# Ak1 (Adenylate kinase isoenzyme 1) in Rattus norvegicus [P39069]

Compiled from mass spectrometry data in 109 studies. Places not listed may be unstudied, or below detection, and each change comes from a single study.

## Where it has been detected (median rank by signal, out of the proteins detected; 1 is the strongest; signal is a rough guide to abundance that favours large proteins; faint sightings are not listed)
skeletal muscle: rank 49 of 2600 (2 studies, 22 to 76)
plantaris muscle: rank 37 of 1100 (1 study)
trigeminal ganglion: rank 110 of 4800 (1 study)
cerebellar white matter: rank 110 of 4900 (1 study)
gastrocnemius muscle: rank 33 of 400 (1 study)
cerebellum molecular layer: rank 130 of 5100 (1 study)
right atrium: rank 150 of 5700 (1 study)
left atrium: rank 150 of 5600 (1 study)
muscle: rank 89 of 1400 (1 study)
left ventricle: rank 180 of 5400 (1 study)
tibialis anterior muscle: rank 62 of 640 (1 study)
right ventricle: rank 160 of 3200 (2 studies, 130 to 180)
primitive heart tube: rank 250 of 7100 (1 study)
spinal cord: rank 240 of 5500 (4 studies, 200 to 430)
heart ventricle: rank 150 of 2100 (1 study)
brain: rank 180 of 3000 (8 studies, middle half 160 to 260)
heart: rank 160 of 2100 (14 studies, middle half 120 to 170)
cerebral cortex: rank 220 of 3900 (1 study)
medial amygdala: rank 240 of 4500 (1 study)
heart left ventricle: rank 200 of 3000 (6 studies, 100 to 240)
nucleus accumbens: rank 290 of 5900 (2 studies, 180 to 400)
cortical neurons: rank 230 of 3300 (2 studies, 150 to 320)
spinal dorsal horn: rank 170 of 1700 (1 study)
neocortex: rank 240 of 3300 (1 study)
cardiomyocytes: rank 260 of 3500 (4 studies, 140 to 290)
lateral septum: rank 270 of 3800 (1 study)
frontal cortex: rank 350 of 5800 (2 studies, 170 to 540)
ependymal cells: rank 160 of 1100 (1 study)
medial prefrontal cortex: rank 320 of 4500 (1 study)
hippocampus: rank 310 of 4200 (10 studies, middle half 230 to 380)
visual cortex: rank 260 of 1900 (1 study)
cochlea: rank 280 of 2000 (1 study)
neurointermediate lobe of pituitary: rank 550 of 7400 (2 studies, 500 to 590)
PC12 cells: rank 470 of 3600 (3 studies, 260 to 890)
cerebrospinal fluid: rank 250 of 990 (1 study)
bone marrow mesenchymal stromal cells: rank 820 of 7300 (1 study)
retina: rank 230 of 520 (2 studies, 150 to 310)
lung: rank 740 of 5100 (3 studies, 660 to 1500)
kidney: rank 660 of 4000 (6 studies, 620 to 1400)
INS-1E cells: rank 1100 of 10000 (1 study)
atrial cardiomyocytes: rank 700 of 4400 (1 study)
oligodendrocyte precursor cells: rank 700 of 3400 (1 study)
cultured neuronal cells: rank 1000 of 6300 (1 study)
cardiac fibroblasts: rank 740 of 2800 (1 study)
C6 cells: rank 420 of 770 (1 study)
cardiomyocyte-neuron co-culture: rank 770 of 2500 (1 study)
testis: rank 1100 of 3000 (4 studies, 710 to 2200)
bronchoalveolar lavage fluid: rank 650 of 1100 (1 study)
INS-1 cells: rank 1500 of 5000 (1 study)
ovary: rank 1100 of 2400 (1 study)
urine: rank 980 of 1900 (1 study)
heart primordium: rank 2000 of 7200 (1 study)
kidney tubules: rank 2000 of 5900 (1 study)
glomerulus: rank 2100 of 6200 (1 study)
spermatids: rank 1800 of 4200 (1 study)
astrocytes: rank 1300 of 2200 (2 studies, 390 to 2300)
spermatocytes: rank 2100 of 4300 (1 study)
INS-1 832/13 cells: rank 1800 of 3200 (1 study)
thymus: rank 2500 of 3800 (1 study)
submandibular gland: rank 2700 of 4700 (1 study)
NR8383 cells: rank 3500 of 6000 (1 study)

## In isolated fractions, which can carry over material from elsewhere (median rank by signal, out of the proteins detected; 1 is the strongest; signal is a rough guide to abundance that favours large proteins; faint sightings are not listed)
prefrontal cortex, cytosol: rank 180 of 1200 (2 studies, 180 to 190)
INS-1E cells, cytoplasm: rank 460 of 6800 (1 study)
cultured neurons, membranes: rank 310 of 2300 (1 study)
hippocampus, synaptoneurosomes: rank 420 of 3800 (1 study)
right ventricle, mitochondria: rank 350 of 2500 (1 study)
heart, mitochondria: rank 200 of 790 (1 study)
prefrontal cortex, synaptosomes: rank 320 of 1800 (1 study)
prefrontal cortex, synaptosol: rank 250 of 850 (1 study)
striatum, membranes: rank 420 of 2400 (1 study)
hippocampus, synaptosomes: rank 440 of 2100 (1 study)
frontal cortex, synaptosomes: rank 860 of 6700 (1 study)
outer renal cortex, depleted of abundant proteins: rank 430 of 1500 (1 study)

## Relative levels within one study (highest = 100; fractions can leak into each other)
skeletal muscle 100, heart 26, brain 9, kidney 2, down to liver 1
skeletal muscle 100, kidney 3, lung 2, testis 1
fractions of INS-1E cells: cytoplasm 100, whole 29, nucleus 4, membranes 2

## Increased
angiotumoroid (tumor cells plus microvascular fragments) vs microvascular fragment spheroid [angiotumoroids of primary rat breast tumor cells co-cultured with adipose-derived microvascular fragments in low-attachment culture vs spheroids of rat adipose-derived microvascular fragments grown in low-attachment culture]: 1.6-fold (n=4)
3 days of differentiation vs undifferentiated myoblasts [membrane-enriched fraction of rat L6 myoblast cell line differentiated into myotubes]: 1.9-fold (n=3)
7-day myotubes vs undifferentiated myoblasts [membrane-enriched fraction of rat L6 myoblast cell line differentiated into myotubes]: 3.2-fold (n=3)

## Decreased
TNBS-induced ulcerative colitis vs untreated control [colon tissue of rats]: 1.6-fold (n=3)
ZSF1 obese HFpEF vs WKY control [liver of rats]: 1.5-fold (n=5)
Tbx18 transduction vs GFP transduction [neonatal rat ventricular myocytes in culture]: 1.9-fold (n=5)

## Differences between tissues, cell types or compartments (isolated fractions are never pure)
synaptic vesicle fraction vs synaptosome fraction [Rattus norvegicus brain]: 38-fold lower (n=3)
brain vs liver [Rattus norvegicus]: quantified only in brain (n=3)
cardiac fibroblasts vs cardiomyocytes [Rattus norvegicus]: 3.5-fold lower (n=3)
defect callus with scaffold vs contralateral bone, diabetic rats, 21 days [femoral bone tissue of rats]: 1.5-fold higher (n=4)
cytoplasm vs total lysate [Rattus norvegicus INS-1E cells]: 2.6-fold higher (n=3)
membrane fraction vs total lysate [Rattus norvegicus INS-1E cells]: 17-fold lower (n=3)
nucleus vs total lysate [Rattus norvegicus INS-1E cells]: 7.2-fold lower (n=3)
kidney vs liver [Rattus norvegicus]: quantified only in kidney (n=3)
liver vs brain [Rattus norvegicus]: 42-fold lower (n=8, technical repeats)
skeletal muscle vs heart [Rattus norvegicus]: 4.7-fold higher (n=8, technical repeats)
leg muscle vs kidney [Rattus norvegicus]: 42-fold higher (n=4)
testis vs kidney [Rattus norvegicus]: 2-fold lower (n=4)